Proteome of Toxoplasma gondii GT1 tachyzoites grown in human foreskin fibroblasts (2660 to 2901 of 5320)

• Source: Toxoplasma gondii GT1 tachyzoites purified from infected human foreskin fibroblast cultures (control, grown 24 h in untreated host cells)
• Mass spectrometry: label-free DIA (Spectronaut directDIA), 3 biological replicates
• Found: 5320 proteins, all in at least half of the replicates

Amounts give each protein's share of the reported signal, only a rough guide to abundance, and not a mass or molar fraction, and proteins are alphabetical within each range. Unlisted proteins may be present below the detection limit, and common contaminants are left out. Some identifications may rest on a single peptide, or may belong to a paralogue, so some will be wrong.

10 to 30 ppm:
• TGGT1_200010 – hypothetical protein
• TGGT1_200280 – WD domain, G-beta repeat-containing protein
• TGGT1_200400 – hypothetical protein
• TGGT1_200430 – cytidine and deoxycytidylate deaminase zinc-binding region domain-containing protein
• TGGT1_200460 – hypothetical protein
• TGGT1_200470 – hypothetical protein
• TGGT1_201630B – protein phosphatase 2C domain-containing protein
• TGGT1_201770 – putative cullin 3
• TGGT1_201790 – FHA domain-containing protein
• TGGT1_202070 – hypothetical protein
• TGGT1_202120 – hypothetical protein
• TGGT1_202190 – hypothetical protein
• TGGT1_202310 – O-sialoglycoprotein endopeptidase
• TGGT1_202920 – p-aminobenzoic acid synthase
• TGGT1_203300 – hypothetical protein
• TGGT1_203610 – putative 3'-5' exoribonuclease csl4
• TGGT1_205720 – Adenosine/AMP deaminase domain-containing protein
• TGGT1_207680 – putative suppressor of kinetochore protein 1
• TGGT1_208350 – hypothetical protein
• TGGT1_208580 – putative DNA ligase 1
• TGGT1_209440 – hypothetical protein
• TGGT1_211150 – hypothetical protein
• TGGT1_212860 – hypothetical protein
• TGGT1_213740 – hypothetical protein
• TGGT1_214230 – Dopey, N-terminal domain-containing protein
• TGGT1_214740 – hypothetical protein
• TGGT1_215450 – aquaporin 1
• TGGT1_216030A – hypothetical protein
• TGGT1_216460 – hypothetical protein
• TGGT1_216530 – ribosome recycling factor protein
• TGGT1_216820 – transporter, major facilitator family protein
• TGGT1_216960 – elongation factor Tu GTP binding domain-containing protein
• TGGT1_218730 – hypothetical protein
• TGGT1_220190 – hypothetical protein
• TGGT1_220570 – hypothetical protein
• TGGT1_220610 – protein phosphatase 2C domain-containing protein
• TGGT1_221480 – hypothetical protein
• TGGT1_221980 – U1 zinc finger protein
• TGGT1_222040 – Ran-interacting Mog1 protein
• TGGT1_222800 – putative glycogen synthase
• TGGT1_224190 – cation-transporting atpase family protein
• TGGT1_224340 – hypothetical protein
• TGGT1_225360 – hypothetical protein
• TGGT1_225380 – hypothetical protein
• TGGT1_225580 – putative proteasome (prosome, macropain) 26S subunit, non-ATPase, 9
• TGGT1_227780 – hypothetical protein
• TGGT1_228230 – hypothetical protein
• TGGT1_228340 – hypothetical protein
• TGGT1_229460 – SWI2/SNF2-containing protein
• TGGT1_230950 – hypothetical protein
• TGGT1_231010 – general transcription factor IIE polypeptide 1 GTF2E1
• TGGT1_231040 – 3' exoribonuclease family, domain 1 domain-containing protein
• TGGT1_231280 – WD domain, G-beta repeat-containing protein
• TGGT1_231890 – putative beta-ketoacyl-acyl carrier protein synthase III
• TGGT1_232270 – histidine acid phosphatase superfamily protein
• TGGT1_233720 – DNA-directed RNA polymerase II RPBABC8
• TGGT1_233905 – putative histone kinase SNF1
• TGGT1_234220 – hypothetical protein
• TGGT1_235130 – transmembrane protein
• TGGT1_235350 – cwfj family protein
• TGGT1_235610 – ATPase, AAA family protein
• TGGT1_235670 – hypothetical protein
• TGGT1_236510 – hypothetical protein
• TGGT1_236860 – haloacid dehalogenase family hydrolase domain-containing protein
• TGGT1_237020 – exonuclease
• TGGT1_237090 – AP2 domain transcription factor AP2X-5
• TGGT1_237500 – protein phosphatase 2C domain-containing protein
• TGGT1_237880 – hypothetical protein
• TGGT1_238240 – bystin protein
• TGGT1_239320 – BolA family protein
• TGGT1_240840 – histone lysine demethylase JmjC NO66
• TGGT1_241000 – hypothetical protein
• TGGT1_241160 – hemolysin-III related subfamily protein
• TGGT1_242800 – putative ribosome biogenesis protein NSA2
• TGGT1_243590 – endonuclease/exonuclease/phosphatase family protein
• TGGT1_243610 – C-5 cytosine-specific DNA methylase superfamily protein
• TGGT1_244550 – hypothetical protein
• TGGT1_244870A – putative quinone oxidoreductase
• TGGT1_245720 – SWI2/SNF2-containing protein
• TGGT1_246460 – hypothetical protein
• TGGT1_246510 – protein phosphatase 2a regulatory b subunit (b56 family) protein
• TGGT1_246590 – hypothetical protein
• TGGT1_246600 – ABC1 family protein
• TGGT1_247040 – hypothetical protein
• TGGT1_247380 – hypothetical protein
• TGGT1_247530 – hypothetical protein
• TGGT1_247590 – methyltransferase domain-containing protein
• TGGT1_247930 – SNARE domain-containing protein
• TGGT1_248840 – transporter, major facilitator family protein
• TGGT1_249000 – regulator of chromosome condensation (RCC1) repeat-containing protein
• TGGT1_249380 – DHHC zinc finger domain-containing protein
• TGGT1_249580 – hypothetical protein
• TGGT1_249620 – histone deacetylase HDAC2
• TGGT1_249702 – putative MC family transporter
• TGGT1_250870 – DHHC zinc finger domain-containing protein
• TGGT1_251410 – tetratricopeptide repeat-containing protein
• TGGT1_251590 – hypothetical protein
• TGGT1_251885 – hypothetical protein
• TGGT1_251890 – hypothetical protein
• TGGT1_252850 – initiation factor, subunit 2 family protein
• TGGT1_252880B – hypothetical protein
• TGGT1_253000 – ELMO/CED-12 family protein
• TGGT1_254420 – phospholipase, patatin family protein
• TGGT1_255450 – hypothetical protein
• TGGT1_255680 – YbaK/proline-tRNA ligase associated domain-containing protein
• TGGT1_255690 – 2-C-methyl-D-erythritol 2,4-cyclodiphosphate synthase domain-containing protein
• TGGT1_256820 – zinc finger (CCCH type) motif-containing protein
• TGGT1_257060 – translation initiation factor sui1 protein
• TGGT1_257440 – SCO1/SenC protein
• TGGT1_257510 – CDP-alcohol phosphatidyltransferase superfamily protein
• TGGT1_258010 – putative calcium signaling protein kinase RAD53
• TGGT1_258458 – hypothetical protein
• TGGT1_258500 – hypothetical protein
• TGGT1_259000 – hypothetical protein
• TGGT1_259860 – hypothetical protein
• TGGT1_259980 – DnaJ domain-containing protein
• TGGT1_260450 – DEAD/DEAH box helicase domain-containing protein
• TGGT1_260680 – putative small subunit DNA primase
• TGGT1_261230 – ankyrin repeat-containing protein
• TGGT1_261490 – hypothetical protein
• TGGT1_261690 – hypothetical protein
• TGGT1_261760 – CDP-alcohol phosphatidyltransferase superfamily protein
• TGGT1_262010 – calmodulin CAM2
• TGGT1_262140 – putative chain a, pp2a-specific methylesterase apo form (pme)
• TGGT1_262780 – FHA domain-containing protein
• TGGT1_263220 – rhoptry kinase family protein ROP21
• TGGT1_263323 – putative tetratricopeptide repeat protein 11
• TGGT1_263510 – Spc97 / Spc98 family protein
• TGGT1_263840 – hypothetical protein
• TGGT1_264200 – hypothetical protein
• TGGT1_264740 – hypothetical protein
• TGGT1_264790 – hypothetical protein
• TGGT1_264870 – Sodium:neurotransmitter symporter family protein
• TGGT1_264880 – NEDD8-activating enzyme E1 catalytic subunit
• TGGT1_264900 – hypothetical protein
• TGGT1_264940 – kelch repeat-containing protein
• TGGT1_265170 – hypothetical protein
• TGGT1_265390 – hypothetical protein
• TGGT1_265470 – hypothetical protein
• TGGT1_266310 – Alpha-1,3-mannosyl-glycoprotein 2-beta-N-acetylglucosaminyltransferase
• TGGT1_266800 – putative integral membrane protein
• TGGT1_266830 – Sec7 domain-containing protein
• TGGT1_267775 – hypothetical protein
• TGGT1_268280 – 'chromo' (CHRromatin Organization MOdifier) domain-containing protein
• TGGT1_268710 – elongation factor Tu GTP binding domain-containing protein
• TGGT1_268840 – putative N6-adenosine-methyltransferase
• TGGT1_268960 – putative 5'-AMP-activated protein kinase subunit beta-1 family protein
• TGGT1_269450 – hypothetical protein
• TGGT1_269660 – TFIIH basal transcription factor complex helicase XPB subunit
• TGGT1_270270 – hypothetical protein
• TGGT1_270650 – deoxyribose-phosphate aldolase
• TGGT1_270800 – GAF domain-containing protein
• TGGT1_270980 – phosphoglycerate mutase family protein
• TGGT1_271880 – B-box zinc finger domain-containing protein
• TGGT1_272030B – kelch repeat-containing protein
• TGGT1_272230 – putative heat shock protein hslv
• TGGT1_272490 – protoporphyrinogen oxidase
• TGGT1_273120 – SAG-related sequence SRS30C
• TGGT1_273690 – Wee kinase
• TGGT1_273990 – CobW/P47K family protein
• TGGT1_274120 – hypothetical protein
• TGGT1_275460 – hypothetical protein
• TGGT1_275670 – alveolin domain containing intermediate filament IMC15
• TGGT1_277710 – hypothetical protein
• TGGT1_277870 – hypothetical protein
• TGGT1_278280 – WD domain, G-beta repeat-containing protein
• TGGT1_278540 – hypothetical protein
• TGGT1_278890 – hypothetical protein
• TGGT1_279370 – SNARE associated Golgi protein
• TGGT1_280480 – EF hand domain-containing protein
• TGGT1_281980 – phosphatidate cytidylyltransferase
• TGGT1_282170 – hypothetical protein
• TGGT1_283702 – FATC domain-containing protein
• TGGT1_283878 – RNA recognition motif-containing protein
• TGGT1_285190 – zinc finger, C3HC4 type (RING finger) domain-containing protein
• TGGT1_285220 – CAP-Gly domain-containing protein
• TGGT1_285650 – hypothetical protein
• TGGT1_285680 – putative dihydrolipoamide acyltransferase
• TGGT1_286090 – putative translation initiation factor SUI1
• TGGT1_286210 – protein phosphatase 4, catalytic subunit
• TGGT1_286620 – S1 RNA binding domain-containing protein
• TGGT1_287160 – internal kinesin motor domain protein
• TGGT1_288685 – Fe-S protein assembly co-chaperone HscB protein
• TGGT1_288710 – hypothetical protein
• TGGT1_289070 – E1-E2 ATPase subfamily protein
• TGGT1_289210 – prefoldin subunit protein
• TGGT1_289250 – putative cyclophilin
• TGGT1_289980 – HAD hydrolase, family IIA protein
• TGGT1_290580 – ATP-binding cassette G family transporter ABCG89
• TGGT1_290630 – AP2 domain transcription factor AP2IX-7
• TGGT1_291000 – PHD-finger domain-containing protein
• TGGT1_291350 – hypothetical protein
• TGGT1_291940 – hypothetical protein
• TGGT1_293480 – MoeA N-terminal region (domain I and II) domain-containing protein
• TGGT1_294180 – tRNA -methyltransferase family protein
• TGGT1_294330 – EGF family domain-containing protein
• TGGT1_294700 – polynucleotide 5'-hydroxyl-kinase
• TGGT1_294860 – hypothetical protein
• TGGT1_295370 – hypothetical protein
• TGGT1_295420 – hypothetical protein
• TGGT1_295990 – putative ubiquitin conjugating enzyme E2
• TGGT1_297080 – pyridoxal kinase
• TGGT1_297340 – hypothetical protein
• TGGT1_297780 – ATPase/histidine kinase/DNA gyrase B/HSP90 domain-containing protein
• TGGT1_297890 – hypothetical protein
• TGGT1_300030 – hypothetical protein
• TGGT1_301480 – hypothetical protein
• TGGT1_304700 – hypothetical protein
• TGGT1_304900 – hypothetical protein
• TGGT1_305180 – Na+/H+ exchanger NHE3
• TGGT1_308093 – rhoptry kinase family protein (incomplete catalytic triad)
• TGGT1_310130 – Spc97 / Spc98 family protein
• TGGT1_310270 – hypothetical protein
• TGGT1_310450 – putative myosin heavy chain
• TGGT1_310820 – putative SLU7 splicing factor
• TGGT1_311100 – zinc finger (CCCH type) motif-containing protein
• TGGT1_313150 – DUF89/Fructose bisphosphatase
• TGGT1_313790 – hypothetical protein
• TGGT1_313820 – putative dynactin p25
• TGGT1_313980 – putative ribosome biogenesis protein nep1
• TGGT1_314390 – hypothetical protein
• TGGT1_314430 – serine/threonine specific protein phosphatase
• TGGT1_314840 – ubiquitin carboxyl-terminal hydrolase
• TGGT1_314890 – ThiF family protein
• TGGT1_315130 – L-isoaspartyl protein carboxyl methyltransferase family protein
• TGGT1_315230 – hypothetical protein
• TGGT1_315410 – SAG-related sequence SRS53F
• TGGT1_315680 – putative vacuolar protein sorting-associated protein vps4
• TGGT1_315980 – EREBP-4 family protein
• TGGT1_318275 – peptidyl-prolyl cis-trans isomerase, FKBP-type domain-containing protein
• TGGT1_318570 – SFT2 family protein
• TGGT1_318600 – DNA /pantothenate metabolism flavoprotein
• TGGT1_318750 – deoxyribose-phosphate aldolase
• TGGT1_319710 – kinesin motor domain-containing protein
• TGGT1_319910 – WD domain, G-beta repeat-containing protein
• TGGT1_319930 – hypothetical protein
• TGGT1_320170 – SAG-related sequence SRS16E
• TGGT1_320700 – AP2 domain transcription factor AP2IV-1
• TGGT1_320750 – hypothetical protein
• TGGT1_321300 – putative autophagy-related 12 variant 1
• TGGT1_321400 – microsomal signal peptidase (spc12) domain-containing protein
• TGGT1_321660 – putative mannosyltransferase